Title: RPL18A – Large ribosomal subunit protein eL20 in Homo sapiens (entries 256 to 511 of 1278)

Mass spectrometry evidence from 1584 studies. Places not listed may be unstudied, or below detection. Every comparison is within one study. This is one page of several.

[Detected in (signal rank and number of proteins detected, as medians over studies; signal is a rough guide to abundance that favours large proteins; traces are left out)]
- valve interstitial cells — rank 440 of 7600 (1 study)
- CD8+ CAR-T cells — rank 400 of 6400 (1 study)
- ovarian carcinoma — rank 340 of 4400 (1 study)
- A549 cells — rank 400 of 6200 (31 studies, middle half 270 to 620)
- endothelial colony forming cells — rank 470 of 8300 (1 study)
- DLD-1 cells — rank 320 of 3800 (9 studies, middle half 300 to 400)
- SH-SY5Y cells — rank 430 of 7100 (16 studies, middle half 210 to 800)
- neural stem cells — rank 470 of 8400 (2 studies, 67 to 880)
- exocrine pancreas parenchyma — rank 260 of 2500 (1 study)
- AML cells — rank 400 of 5800 (4 studies, 230 to 590)
- brainstem organoids — rank 280 of 3000 (1 study)
- cancer cell lines — rank 440 of 6900 (2 studies, 360 to 510)
- CHP-212 cells — rank 230 of 1900 (1 study)
- OVCAR-8 cells — rank 410 of 6000 (3 studies, 270 to 1000)
- 22Rv1 cells — rank 380 of 5100 (9 studies, middle half 240 to 620)
- Ewing sarcoma xenograft tumors (Homo sapiens with Mus musculus) — rank 400 of 5600 (1 study)
- ascending colon — rank 250 of 2300 (1 study)
- A549-ACE2 cells — rank 400 of 5700 (3 studies, 160 to 1000)
- skin organoid epidermis — rank 450 of 7100 (1 study)
- CCRF-CEM cells — rank 330 of 3600 (1 study)
- BT40 cells — rank 370 of 4600 (1 study)
- HFF-1 cells (Homo sapiens with Monkeypox virus) — rank 300 of 3000 (1 study)
- SQ20B cells — rank 310 of 3200 (1 study)
- A549-ACE2 cells (Homo sapiens with Severe acute respiratory syndrome coronavirus 2) — rank 410 of 5700 (3 studies, 170 to 1100)
- HFFF-TERT fibroblasts (Homo sapiens with Vaccinia virus) — rank 450 of 6900 (2 studies, 410 to 500)
- LNCaP cells — rank 380 of 5000 (8 studies, middle half 300 to 600)
- fibroblasts — rank 410 of 5700 (6 studies, 300 to 570)
- glioblastoma stem cells — rank 300 of 2900 (2 studies, 190 to 400)
- AC16 cells — rank 440 of 6500 (2 studies, 360 to 520)
- 2-cell embryo — rank 430 of 6100 (1 study)
- U-937 cells — rank 380 of 4900 (7 studies, 160 to 540)
- umbilical vein endothelial cells — rank 350 of 4100 (6 studies, 170 to 500)
- MNT-1 cells — rank 420 of 5800 (2 studies, 360 to 480)
- intestine — rank 280 of 2600 (1 study)
- brain microvascular endothelial cells — rank 380 of 4900 (5 studies, 330 to 460)
- RKO cells — rank 400 of 5200 (9 studies, middle half 280 to 810)
- kidney tubular epithelial cells — rank 530 of 9200 (1 study)
- NCI-H1650 cells — rank 320 of 3300 (1 study)
- amnion — rank 260 of 2100 (1 study)
- PC-3 cells — rank 450 of 6400 (9 studies, middle half 340 to 640)
- LNCaP AI cells — rank 460 of 6700 (1 study)
- bone marrow plasma cells — rank 390 of 4900 (2 studies, 330 to 460)
- pancreas — rank 340 of 3600 (6 studies, 170 to 450)
- HMC3 cells — rank 510 of 8100 (2 studies, 160 to 860)
- LX-2 cells — rank 480 of 7300 (2 studies, 430 to 540)
- THP-1 cells — rank 380 of 4400 (19 studies, middle half 280 to 530)
- RPMI-8226 cells — rank 450 of 6200 (2 studies, 320 to 570)
- 786-O cells — rank 210 of 1400 (2 studies, 110 to 310)
- cardiac endothelial cells — rank 520 of 8400 (1 study)
- SUP-T1 cells — rank 300 of 2700 (2 studies, 290 to 300)
- HEL cells — rank 420 of 5500 (1 study)
- pancreatic stellate cells — rank 290 of 2600 (2 studies, 280 to 310)
- HepG2 cells — rank 430 of 5700 (22 studies, middle half 240 to 810)
- liver metastasis — rank 480 of 7000 (1 study)
- P12-ICHIKAWA cells — rank 330 of 3300 (1 study)
- mesangial cells — rank 480 of 6800 (1 study)
- myoblasts — rank 300 of 2700 (2 studies, 270 to 330)
- intrahepatic cholangiocarcinoma cell lines — rank 300 of 2700 (1 study)
- 293T cells (Homo sapiens with Severe acute respiratory syndrome coronavirus 2) — rank 500 of 7600 (1 study)
- dermal microvascular endothelial cells — rank 470 of 6700 (2 studies, 270 to 680)
- HUVEC — rank 450 of 6000 (7 studies, 130 to 1100)
- HSMM-C3 cells — rank 370 of 4100 (1 study)
- Calu-3 cells (Homo sapiens with Severe acute respiratory syndrome coronavirus 2) — rank 500 of 7400 (4 studies, 150 to 1200)
- patient-derived tumoroids — rank 480 of 6600 (1 study)
- UM-UC-3 cells — rank 380 of 4100 (2 studies, 340 to 410)
- RH36 cells — rank 380 of 4300 (1 study)
- MCF7 cells — rank 380 of 4200 (37 studies, middle half 250 to 670)
- HFF-1 cells (Homo sapiens with Human betaherpesvirus 5) — rank 420 of 5100 (1 study)
- MCF10A cells — rank 340 of 3400 (11 studies, middle half 260 to 460)
- pancreatic ductal adenocarcinoma cells — rank 220 of 1400 (1 study)
- myotubes — rank 300 of 2500 (3 studies, 230 to 400)
- HFFF-TERT fibroblasts — rank 490 of 6900 (2 studies, 470 to 510)
- HFF-1 cells — rank 410 of 4700 (4 studies, 42 to 560)
- C1R cells — rank 280 of 2200 (1 study)
- iPSC-derived astrocytes — rank 490 of 6800 (4 studies, 270 to 620)
- HFFF2 cells — rank 490 of 6700 (1 study)
- Huh7 cells (Homo sapiens with Poliovirus) — rank 250 of 1800 (1 study)
- SeAx cells — rank 350 of 3500 (1 study)
- HFFF-TERT fibroblasts (Homo sapiens with Human betaherpesvirus 5) — rank 500 of 7000 (2 studies, 340 to 660)
- Hs 766T cells — rank 300 of 2400 (2 studies, 210 to 380)
- ECRF24 cells — rank 350 of 3300 (1 study)
- WM239A cells — rank 510 of 7200 (1 study)
- H226 cells — rank 340 of 3100 (1 study)
- NCI-H838 cells — rank 340 of 3100 (1 study)
- thyroid gland — rank 390 of 4000 (3 studies, 350 to 900)
- intestinal organoid monolayers (Homo sapiens with microbial community) — rank 490 of 6300 (1 study)
- QBI-293 cells — rank 520 of 7000 (1 study)
- iPSC-derived dopaminergic neurons — rank 580 of 8800 (1 study)
- Caco-2 cells — rank 420 of 4500 (7 studies, 190 to 590)
- oral squamous cell carcinoma — rank 420 of 4600 (1 study)
- SET-2 cells — rank 480 of 5900 (1 study)
- Calu-3 cells — rank 540 of 7400 (2 studies, 330 to 750)
- HK-2 cells — rank 420 of 4600 (2 studies, 410 to 440)
- A549 cells (Homo sapiens with Severe acute respiratory syndrome coronavirus 2) — rank 400 of 4100 (4 studies, 230 to 600)
- MDA-MB-231 cells — rank 400 of 4100 (40 studies, middle half 260 to 690)
- CHME3 cells — rank 390 of 3800 (1 study)
- HFE145 cells — rank 310 of 2400 (1 study)
- ARPE-19 cells — rank 510 of 6600 (2 studies, 450 to 580)
- H4 neuroglioma cells — rank 370 of 3500 (1 study)
- foreskin fibroblasts — rank 350 of 3000 (3 studies, 300 to 1200)
- HPAC cells — rank 310 of 2400 (3 studies, 290 to 510)
- CD4+ T cells — rank 460 of 5200 (4 studies, 330 to 900)
- HCCLM3 cells — rank 490 of 5800 (1 study)
- T2 cells — rank 440 of 4700 (1 study)
- memory T cells — rank 480 of 5500 (1 study)
- stratum corneum — rank 380 of 3500 (1 study)
- Capan-2 cells — rank 320 of 2400 (3 studies, 300 to 470)
- HBEC3-KT cells — rank 440 of 4600 (1 study)
- Kasumi-1 cells — rank 430 of 4500 (3 studies, 300 to 1200)
- bronchial epithelial cells (Homo sapiens with Severe acute respiratory syndrome coronavirus 2) — rank 470 of 5400 (1 study)
- DKFZ-BT40 cells — rank 490 of 5600 (1 study)
- embryo — rank 220 of 1200 (1 study)
- jejunal mucosa — rank 520 of 6400 (1 study)
- iPSC-derived neural stem cells (Homo sapiens with Zika virus) — rank 250 of 1500 (1 study)
- PEER cells — rank 380 of 3400 (1 study)
- SUIT-2 cells — rank 310 of 2300 (2 studies, 230 to 400)
- Huh7 cells (Homo sapiens with SARS coronavirus) — rank 530 of 6500 (1 study)
- prostate cancer cells — rank 440 of 4500 (4 studies, 360 to 580)
- fibroblasts (Homo sapiens with Murine respirovirus) — rank 560 of 7300 (1 study)
- oral squamous cell carcinoma tissue — rank 270 of 1700 (1 study)
- dental pulp stem cells — rank 440 of 4400 (1 study)
- EA.hy926 cells — rank 590 of 7900 (2 studies, 400 to 780)
- HCT116 cells — rank 470 of 4900 (33 studies, middle half 320 to 840)
- LUHMES cells — rank 460 of 4700 (2 studies, 130 to 780)
- 1321N1 cells — rank 690 of 11000 (1 study)
- neuroblastoma cells — rank 410 of 3800 (1 study)
- prostate cancer organoids — rank 570 of 7100 (1 study)
- induced hepatocytes — rank 520 of 5900 (1 study)
- HLE-B3 cells — rank 460 of 4600 (1 study)
- bronchial epithelial cells (Homo sapiens with Severe acute respiratory syndrome-related coronavirus) — rank 500 of 5400 (1 study)
- myoblasts (Homo sapiens with Zika virus) — rank 390 of 3300 (1 study)
- cerebral organoids — rank 500 of 5400 (9 studies, middle half 330 to 720)
- HUVEC-CS cells — rank 520 of 5900 (1 study)
- BT12 cells — rank 330 of 2400 (1 study)
- cardiac organoids — rank 490 of 5200 (2 studies, 470 to 520)
- Huh7 cells (Homo sapiens with Severe acute respiratory syndrome coronavirus 2) — rank 520 of 5900 (2 studies, 460 to 580)
- colon organoids — rank 400 of 3300 (3 studies, 320 to 420)
- CD34+ bone marrow cells — rank 440 of 4100 (1 study)
- bone marrow mesenchymal progenitor cells — rank 400 of 3500 (1 study)
- jejunal enterocytes — rank 540 of 6200 (1 study)
- U2OS cells — rank 480 of 4800 (20 studies, middle half 320 to 670)
- distal colon — rank 280 of 1600 (1 study)
- bladder cancer cell lines — rank 480 of 4900 (1 study)
- pelvis — rank 510 of 5400 (1 study)
- HPB-ALL cells — rank 400 of 3200 (1 study)
- differentiated SH-SY5Y cells — rank 250 of 1300 (1 study)
- B cells — rank 490 of 4900 (2 studies, 470 to 500)
- THP-1 macrophages — rank 400 of 3200 (11 studies, middle half 360 to 460)
- OMM2.5 cells — rank 400 of 3400 (1 study)
- MOLT-4 cells — rank 520 of 5600 (2 studies, 180 to 860)
- KCNR cells — rank 650 of 8700 (1 study)
- U-87 MG cells — rank 500 of 5200 (4 studies, 130 to 630)
- T cells — rank 440 of 3900 (6 studies, 87 to 1100)
- keratinocytes — rank 450 of 4100 (6 studies, 250 to 800)
- HSB-2 cells — rank 410 of 3300 (1 study)
- SW1710 cells — rank 360 of 2500 (1 study)
- activated CD4+ T cells — rank 420 of 3400 (1 study)
- VCaP cells — rank 570 of 6300 (2 studies, 390 to 740)
- hCMEC/D3 cells — rank 530 of 5500 (2 studies, 470 to 600)
- Huh1 cells — rank 550 of 5900 (2 studies, 280 to 820)
- kidney organoids — rank 450 of 3800 (2 studies, 320 to 570)
- HCC1937 cells — rank 460 of 4100 (1 study)
- LM3 cells — rank 530 of 5300 (1 study)
- hTERT RPE-1 cells — rank 610 of 7100 (3 studies, 230 to 900)
- AML blasts — rank 550 of 5800 (2 studies, 550 to 560)
- peripheral blood leukemia cells — rank 550 of 5600 (3 studies, 510 to 560)
- lung tumor — rank 500 of 4700 (5 studies, 220 to 2000)
- pancreatic cancer cells — rank 580 of 6300 (3 studies, 180 to 840)
- SW480 cells — rank 590 of 6500 (9 studies, middle half 330 to 710)
- epidermis of skin equivalent — rank 450 of 3700 (1 study)
- placental villi — rank 420 of 3200 (1 study)
- pericytes (Homo sapiens with Human immunodeficiency virus 1 with Severe acute respiratory syndrome coronavirus 2) — rank 600 of 6500 (1 study)
- Burkitt lymphoma tumor — rank 520 of 4900 (1 study)
- skin fibroblasts — rank 480 of 4100 (9 studies, middle half 280 to 760)
- teratoma — rank 440 of 3400 (1 study)
- proximal colon — rank 300 of 1600 (1 study)
- LN-229 cells — rank 330 of 2000 (2 studies, 250 to 410)
- metastatic tumor — rank 340 of 2100 (1 study)
- placenta barrier model — rank 640 of 7000 (1 study)
- C-33 A cells — rank 280 of 1400 (1 study)
- bone marrow — rank 480 of 3800 (2 studies, 380 to 570)
- A549 cells (Homo sapiens with Simian adenovirus Y25 with Severe acute respiratory syndrome coronavirus 2) — rank 620 of 6400 (1 study)
- GP2d cells — rank 610 of 6200 (1 study)
- dermal lymphatic endothelial cells — rank 530 of 4600 (1 study)
- lymph node — rank 350 of 2000 (1 study)
- T24 cells — rank 420 of 3000 (3 studies, 160 to 500)
- C-28/I2 cells — rank 480 of 3800 (1 study)
- endothelial cells — rank 400 of 2700 (2 studies, 300 to 500)
- cardiac fibroblasts — rank 440 of 3200 (2 studies, 400 to 480)
- A-498 cells — rank 570 of 5300 (2 studies, 320 to 820)
- LN-18 cells — rank 370 of 2300 (1 study)
- NCH82 cells — rank 400 of 2600 (1 study)
- OMM2.3 cells — rank 450 of 3300 (1 study)
- MKL-1 cells (Homo sapiens with Merkel cell polyomavirus) — rank 500 of 3900 (1 study)
- Caco-2 cells (Homo sapiens with Severe acute respiratory syndrome coronavirus 2) — rank 560 of 5100 (4 studies, 250 to 710)
- macrophages — rank 480 of 3600 (2 studies, 410 to 540)
- OE33 cells — rank 540 of 4600 (2 studies, 180 to 900)
- ovary — rank 480 of 3600 (2 studies, 470 to 480)
- SW480 and SW620 cells — rank 480 of 3700 (1 study)
- BT-20 cells — rank 620 of 6000 (2 studies, 180 to 1100)
- LM2 cells — rank 680 of 7400 (1 study)
- HaCaT cells — rank 380 of 2300 (10 studies, middle half 280 to 440)
- KM12C cells — rank 660 of 6800 (1 study)
- MKN45 cells — rank 400 of 2400 (1 study)
- THP-1 cells (Homo sapiens with Mycobacterium marinum) — rank 450 of 3100 (1 study)
- AC16 cells (Homo sapiens with Severe acute respiratory syndrome coronavirus 2) — rank 540 of 4400 (1 study)
- MAST109 cells — rank 760 of 8700 (1 study)
- iPS cells — rank 470 of 3400 (5 studies, 250 to 720)
- pericytes (Homo sapiens with Severe acute respiratory syndrome coronavirus 2) — rank 660 of 6500 (1 study)
- low-density neutrophils — rank 470 of 3200 (1 study)
- cartilage chondrocytes — rank 460 of 3100 (1 study)
- RD cells (Homo sapiens with Enterovirus A71) — rank 420 of 2600 (1 study)
- AsPC-1 cells — rank 520 of 4000 (3 studies, 490 to 540)
- NUGC-4 cells — rank 400 of 2300 (1 study)
- anterior lens capsule — rank 610 of 5500 (1 study)
- LNCaP-abl cells — rank 360 of 1900 (1 study)
- cortical plate — rank 420 of 2600 (1 study)
- CD3+ T cells — rank 460 of 3100 (1 study)
- Hs 578T cells — rank 620 of 5600 (2 studies, 420 to 820)
- N/TERT-1 keratinocytes — rank 690 of 6900 (1 study)
- peripheral blood AML blasts — rank 620 of 5500 (1 study)
- ventricular zone — rank 420 of 2600 (1 study)
- GAMG cells — rank 700 of 7000 (2 studies, 310 to 1100)
- placental villi (Homo sapiens with Zika virus) — rank 470 of 3200 (1 study)
- osteoblasts — rank 700 of 7100 (1 study)
- ALL-SIL cells — rank 480 of 3300 (1 study)
- podocytes — rank 430 of 2700 (2 studies, 340 to 520)
- A549 cells (Homo sapiens with Influenza B virus) — rank 610 of 5300 (1 study)
- iPSC-derived cardioids — rank 570 of 4600 (1 study)
- iPSC-derived neuronal cells — rank 740 of 7600 (1 study)
- SCaBER cells — rank 620 of 5400 (1 study)
- iPSC-derived macrophages — rank 570 of 4500 (4 studies, 460 to 630)
- SU.86.86 cells — rank 750 of 7900 (1 study)
- H1944 cells — rank 440 of 2700 (1 study)
- KBM-7 cells — rank 740 of 7500 (1 study)
- NB4 cells — rank 600 of 4900 (2 studies, 350 to 840)
- stem cell-derived cardiomyocyte aggregates — rank 540 of 4000 (1 study)
- gastric tumor tissue immune cells — rank 350 of 1600 (1 study)
- H292 cells — rank 350 of 1700 (1 study)
- KARPAS-45 cells — rank 500 of 3400 (1 study)
- RT-112 cells — rank 440 of 2600 (2 studies, 77 to 800)
- hepatocyte spheroids — rank 490 of 3200 (3 studies, 300 to 760)
- NBL-S cells — rank 540 of 3900 (1 study)
- endometrium — rank 540 of 4000 (1 study)
- ChiPS4 cells — rank 540 of 3900 (1 study)
- astrocytes — rank 550 of 4000 (3 studies, 440 to 570)
- DKFZ-BT66 cells — rank 660 of 5700 (1 study)
- Mast97 cells — rank 810 of 8700 (1 study)
- Caki-2 cells — rank 400 of 2100 (2 studies, 320 to 480)
- MRC-5 cells (Homo sapiens with Simian adenovirus Y25 with Severe acute respiratory syndrome coronavirus 2) — rank 670 of 5900 (1 study)
- intracellular in epithelial cells (Pseudomonas aeruginosa with Homo sapiens) — rank 570 of 4200 (1 study)
- skull bone marrow — rank 580 of 4300 (1 study)
- iPSC-derived midbrain dopaminergic neurons — rank 720 of 6800 (2 studies, 460 to 970)
- hepatocytes — rank 520 of 3500 (7 studies, 310 to 580)
- induced regulatory T cells — rank 520 of 3500 (1 study)
- liver spheroids — rank 530 of 3700 (2 studies, 440 to 630)